**Homo sapiens Lys-63-specific deubiquitinase BRCC36 (BRCC3) (entries 1 to 201 of 604)**

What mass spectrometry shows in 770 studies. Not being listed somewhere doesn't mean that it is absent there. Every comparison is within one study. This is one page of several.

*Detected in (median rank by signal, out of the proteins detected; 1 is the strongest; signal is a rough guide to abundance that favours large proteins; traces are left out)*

memory T cells  no. 890 of 5500 (1 study)
naive T cells  no. 880 of 5400 (1 study)
HEK293T cells (Homo sapiens with Severe acute respiratory syndrome coronavirus 2)  no. 940 of 5200 (1 study)
SK-MEL-2 cells  no. 1200 of 8000 (1 study)
BLM cells  no. 1400 of 7700 (1 study)
SK-MEL-147 cells  no. 1500 of 8000 (1 study)
LPS141 cells  no. 1600 of 8200 (1 study)
1321N1 cells  no. 1800 of 11000 (1 study)
pelvis bone marrow  no. 1400 of 5500 (1 study)
bone marrow mesenchymal progenitor cells  no. 1100 of 3500 (1 study)
peripheral blood leukocytes  no. 1300 of 4100 (1 study)
skeletal muscle fibers  no. 940 of 2200 (3 studies, 500 to 1200)
THP-1 cells (Homo sapiens with Semliki Forest virus)  no. 1500 of 4900 (1 study)
NCI-H1975 cells  no. 1900 of 7900 (1 study)
lens  no. 680 of 980 (1 study)
mobilized peripheral blood CD34+ cells  no. 2000 of 8300 (1 study)
RPE1 cells  no. 1500 of 4600 (3 studies, 1300 to 2400)
MDA-MB-468 cells  no. 2300 of 11000 (1 study)
stratum corneum  no. 1300 of 3500 (1 study)
HFFF-TERT fibroblasts (Homo sapiens with human cytomegalovirus)  no. 1700 of 5800 (1 study)
Mono-Mac-6 cells  no. 1800 of 6000 (1 study)
A431 cells  no. 2100 of 8000 (2 studies, 1500 to 2600)
CD34+ hematopoietic stem/progenitor cells  no. 1900 of 7000 (1 study)
organotypic epidermis  no. 1900 of 6700 (1 study)
Kasumi-1 cells  no. 1500 of 4200 (3 studies, 1400 to 1900)
JeKo-1 cells  no. 1800 of 5500 (1 study)
mature monocyte-derived dendritic cells (Homo sapiens with human herpesvirus 1)  no. 1500 of 3800 (1 study)
intestinal epithelial cell monolayers  no. 1800 of 5500 (1 study)
hTERT RPE-1 cells  no. 2100 of 7100 (3 studies, 1600 to 4500)
LS180 cells  no. 2600 of 11000 (1 study)
umbilical cord blood  no. 1200 of 2200 (1 study)
alveolar type 2 epithelial cells  no. 1300 of 2600 (1 study)
microglia  no. 2200 of 7200 (1 study)
SIG-M5 cells  no. 2000 of 5800 (1 study)
leukemic stem/progenitor cells  no. 2300 of 7800 (1 study)
mature monocyte-derived dendritic cells  no. 1600 of 3800 (1 study)
colon goblet cells  no. 2200 of 6800 (1 study)
monocyte-derived mature dendritic cells  no. 1600 of 3900 (1 study)
neutrophils  no. 1700 of 3900 (2 studies, 1400 to 2000)
MM6 cells  no. 2100 of 5900 (1 study)
kidney organoids  no. 1700 of 4200 (1 study)
colon organoids  no. 2300 of 7500 (1 study)
mature monocyte-derived dendritic cells (Homo sapiens with human herpesvirus 2)  no. 1700 of 3800 (1 study)
ME-1 cells  no. 2100 of 5800 (1 study)
bone marrow plasma cells  no. 1700 of 3900 (1 study)
OV81.2 cells  no. 2300 of 7200 (1 study)
induced neurons  no. 2400 of 7600 (3 studies, 2200 to 2900)
monocyte-derived mature dendritic cells (Homo sapiens with Human alphaherpesvirus 2)  no. 1700 of 3900 (1 study)
cancer cell lines  no. 2300 of 6900 (2 studies, 1800 to 2700)
monocyte-derived mature dendritic cells (Homo sapiens with Human alphaherpesvirus 1)  no. 1700 of 3900 (1 study)
AML cells  no. 2100 of 5800 (4 studies, 1700 to 3300)
articular chondrocytes  no. 2400 of 7200 (1 study)
SK-MEL-28 cells  no. 2900 of 11000 (1 study)
OCI-AML5 cells  no. 2100 of 5900 (1 study)
ML-2 cells  no. 2100 of 5800 (1 study)
CD8+ T cell clones  no. 1500 of 2800 (1 study)
peripheral blood mononuclear cells  no. 2200 of 6300 (3 studies, 1800 to 2600)
iPSC-derived myoblasts  no. 2100 of 5700 (1 study)
platelets  no. 1700 of 3500 (3 studies, 990 to 2300)
peripheral blood leukemia cells  no. 2200 of 5600 (3 studies, 1900 to 2300)
cancer-associated fibroblasts  no. 2300 of 6700 (2 studies, 2000 to 2700)
SKM-1 cells  no. 2200 of 6000 (1 study)
prostate cancer organoids  no. 2400 of 7100 (1 study)
MV4-11 cells  no. 2400 of 6700 (5 studies, 2100 to 3400)
NCI-H2030 cells  no. 2300 of 6500 (2 studies, 1600 to 3000)
prostate tumor orthograft (Homo sapiens with Mus musculus)  no. 1600 of 3000 (1 study)
HaCaT cells (Homo sapiens with Human alphaherpesvirus 1)  no. 2400 of 6600 (1 study)
thymus  no. 1600 of 3100 (1 study)
colorectal cancer organoids  no. 2300 of 6300 (2 studies, 2100 to 2600)
PLB-985 cells  no. 2300 of 5900 (1 study)
H9 embryonic stem cells  no. 2000 of 4600 (1 study)
SK-N-BE(2) cells (Homo sapiens with Human alphaherpesvirus 3)  no. 2200 of 5600 (1 study)
skin mast cells  no. 1600 of 2900 (1 study)
telencephalic organoids  no. 2300 of 5900 (1 study)
KM12SM cells  no. 2400 of 6700 (1 study)
low-grade serous ovarian cancer cells  no. 1700 of 3400 (1 study)
SW1710 cells  no. 1500 of 2500 (1 study)
skull bone marrow  no. 2000 of 4300 (1 study)
KM12C cells  no. 2500 of 6800 (1 study)
HaCaT cells  no. 2400 of 6600 (5 studies, 1600 to 4200)
granulosa cells  no. 2000 of 4600 (1 study)
ovarian tumor  no. 2600 of 7300 (3 studies, 2300 to 3200)
KG-1 cells  no. 2300 of 6000 (1 study)
head and neck squamous cell carcinoma tumor  no. 2900 of 9200 (1 study)
THP-1 macrophages  no. 2100 of 4900 (7 studies, 2100 to 3000)
OCI-AML3 cells  no. 2200 of 5100 (2 studies, 1900 to 2400)
induced regulatory T cells  no. 1800 of 3500 (1 study)
U-87 MG cells  no. 2700 of 7900 (2 studies, 2200 to 3300)
RS4;11 cells  no. 2400 of 5800 (1 study)
NB4 cells  no. 2200 of 4900 (2 studies, 1800 to 2600)
neural progenitor cells  no. 2600 of 7300 (3 studies, 2600 to 4400)
U937 cells  no. 2400 of 5800 (5 studies, 1700 to 3300)
vertebra bone marrow  no. 2300 of 5400 (1 study)
OPM-2 cells  no. 2800 of 8100 (1 study)
lentoid bodies  no. 2900 of 8700 (1 study)
giant cell tumor of bone cells  no. 2600 of 7000 (1 study)
dental pulp stem cells  no. 2100 of 4400 (1 study)
HL-60 cells  no. 2400 of 5700 (1 study)
prostate cancer cells  no. 3100 of 9600 (1 study)
trophoblast stem cells  no. 2300 of 5200 (2 studies, 1700 to 2800)
osteosarcoma cells  no. 2600 of 7100 (1 study)
chronic lymphocytic leukemia cells  no. 1900 of 3800 (3 studies, 1300 to 2200)
induced hepatocytes  no. 2400 of 5900 (1 study)
SaOS-2 cells  no. 2600 of 7000 (1 study)
SU-DIPGXIII cells  no. 1600 of 2600 (1 study)
iPSC-derived midbrain progenitor cells  no. 2600 of 6700 (1 study)
CD4+CCR6+ T cells  no. 2200 of 5000 (1 study)
kidney tubulointerstitium  no. 2600 of 6800 (1 study)
lymphoma cell lines  no. 3000 of 9100 (1 study)
peripheral blood AML blasts  no. 2300 of 5500 (1 study)
cultured cancer cells  no. 2900 of 8300 (1 study)
HPNE cells  no. 2200 of 4900 (1 study)
MAST109 cells  no. 3000 of 8700 (1 study)
KG-1a cells  no. 2500 of 6000 (1 study)
monocyte-derived macrophages  no. 2400 of 5700 (6 studies, 1700 to 4100)
lung tumor  no. 2600 of 6600 (3 studies, 1700 to 3700)
embryonic stem cells  no. 2900 of 8100 (4 studies, 2300 to 4000)
PC-3 cells  no. 2600 of 6900 (7 studies, 2400 to 4300)
bone marrow mesenchymal stromal cells  no. 2400 of 5800 (1 study)
A549 cells (Homo sapiens with Influenza A virus)  no. 2400 of 5600 (3 studies, 2300 to 3500)
GSC456 glioblastoma stem cells  no. 2700 of 7000 (1 study)
blood  no. 1900 of 3400 (1 study)
iPSC-derived microglia  no. 2600 of 6500 (3 studies, 1500 to 2800)
PL-21 cells  no. 2400 of 5700 (1 study)
synovial fibroblasts  no. 2500 of 6000 (1 study)
bone marrow leukemic blasts  no. 1500 of 2200 (1 study)
skin organoid epidermis  no. 2700 of 7100 (1 study)
SD-1 cells  no. 2400 of 5700 (1 study)
SK-N-BE(2) cells  no. 2600 of 6600 (2 studies, 2300 to 2900)
mammary xenograft tumor (Homo sapiens with Mus musculus)  no. 2900 of 8100 (1 study)
SH-SY5Y cells  no. 2800 of 7300 (14 studies, middle half 2500 to 3300)
Jurkat cells  no. 2700 of 6700 (12 studies, middle half 2100 to 3400)
MDA-MB-415 cells  no. 2100 of 4000 (1 study)
placenta barrier model  no. 2700 of 7000 (1 study)
ileum  no. 1900 of 3500 (1 study)
cytotrophoblast progenitor cells  no. 1800 of 2900 (1 study)
A549-ACE2 cells (Homo sapiens with Severe acute respiratory syndrome-related coronavirus)  no. 2500 of 5700 (1 study)
adipose tissue mast cells  no. 1800 of 3000 (1 study)
EOL-1 cells  no. 2500 of 5900 (1 study)
mesenchymal stem cells  no. 2900 of 7500 (1 study)
imBMEP-A cells  no. 2000 of 3500 (1 study)
SCC13 cells  no. 2200 of 4400 (1 study)
HCT-15 cells  no. 2400 of 5400 (1 study)
transplanted colon organoids  no. 2300 of 4700 (1 study)
umbilical vein endothelial cells  no. 2600 of 6200 (2 studies)
iPSC-derived midbrain dopaminergic neurons  no. 2700 of 6800 (2 studies, 2400 to 3100)
MOLM-13 cells  no. 2900 of 7600 (2 studies, 2300 to 3500)
Ramos cells  no. 2700 of 6600 (3 studies, 1600 to 2900)
bronchial epithelial cells (Homo sapiens with Severe acute respiratory syndrome-related coronavirus)  no. 2500 of 5400 (1 study)
LS1034 cells  no. 3000 of 7900 (1 study)
KCNR cells  no. 3100 of 8700 (1 study)
A549-ACE2 cells  no. 2500 of 5700 (3 studies, 2300 to 3700)
choroid plexus organoids  no. 2700 of 6300 (1 study)
U1 cells (Homo sapiens with Human immunodeficiency virus 1)  no. 2700 of 6400 (1 study)
lung microvascular endothelial cells  no. 2300 of 4600 (1 study)
U2OS cells  no. 2700 of 6600 (13 studies, middle half 2300 to 3900)
cardiac endothelial cells  no. 3100 of 8400 (1 study)
AsPC-1 cells  no. 2500 of 5300 (2 studies, 2200 to 2700)
bronchial epithelial cells  no. 2500 of 5500 (1 study)
OCI-AML2 cells  no. 2600 of 6100 (1 study)
Caco-2 cells  no. 2500 of 5200 (5 studies, 1800 to 4600)
MCF7-TR cells  no. 1900 of 3100 (1 study)
iPSC-derived cardiomyocyte differentiation culture  no. 2200 of 4400 (1 study)
Flp-In 293 cells  no. 3000 of 7700 (1 study)
BJ-5ta cells  no. 2700 of 6400 (1 study)
SUM159PT cells  no. 2600 of 6000 (4 studies, 2200 to 4200)
THP-1 macrophages (Homo sapiens with Vaccinia virus)  no. 2900 of 7200 (1 study)
hematopoietic stem cells  no. 2000 of 3500 (1 study)
bronchial epithelial cells (Homo sapiens with Severe acute respiratory syndrome coronavirus 2)  no. 2500 of 5400 (1 study)
PEER cells  no. 2000 of 3400 (1 study)
KYSE-270 cells  no. 3100 of 8300 (1 study)
endometrium  no. 2200 of 4000 (1 study)
HEK293T cells  no. 2600 of 5800 (35 studies, middle half 2200 to 3500)
SCaBER cells  no. 2500 of 5400 (1 study)
tumor  no. 2700 of 6200 (1 study)
A549 cells (Homo sapiens with Influenza B virus)  no. 2500 of 5300 (1 study)
synovial membrane  no. 2900 of 7000 (1 study)
osteoblasts  no. 2900 of 7100 (1 study)
tonsil  no. 2500 of 5000 (1 study)
MDA-MB-231 cells  no. 2800 of 6300 (12 studies, middle half 2400 to 3200)
liver endothelial cells  no. 3200 of 8400 (1 study)
monocytes  no. 1900 of 2800 (1 study)
AML blasts  no. 2700 of 5800 (2 studies, 2600 to 2700)
mammary epithelial and breast cancer cell lines  no. 2300 of 4300 (1 study)
HCC1937 cells  no. 2200 of 4100 (1 study)
KARPAS-45 cells  no. 2000 of 3400 (1 study)
A549-ACE2 cells (Homo sapiens with Severe acute respiratory syndrome coronavirus 2)  no. 2600 of 5700 (3 studies, 2400 to 3700)
induced pluripotent stem cells  no. 3100 of 7800 (13 studies, middle half 2900 to 4500)
enteroids  no. 2800 of 6300 (1 study)
cervical squamous cell carcinoma cells  no. 2800 of 6300 (1 study)
UPMD2 cells  no. 2000 of 3200 (1 study)
aortic endothelial cells  no. 3300 of 8600 (1 study)
monocytes (Homo sapiens with Zika virus)  no. 1900 of 2800 (1 study)
brain endothelial cells  no. 3300 of 8500 (1 study)
RD cells  no. 3100 of 7700 (2 studies, 3000 to 3300)
skeletal muscle myotubes  no. 2100 of 3400 (2 studies, 2000 to 2100)
SW480 cells  no. 3100 of 7400 (6 studies, 2400 to 4200)
3D bone model  no. 2100 of 3300 (1 study)
A549 cells  no. 3000 of 6900 (21 studies, middle half 2700 to 3700)
CCRF-CEM cells  no. 2200 of 3600 (1 study)
HAP1 cells  no. 3000 of 7100 (8 studies, middle half 2000 to 3500)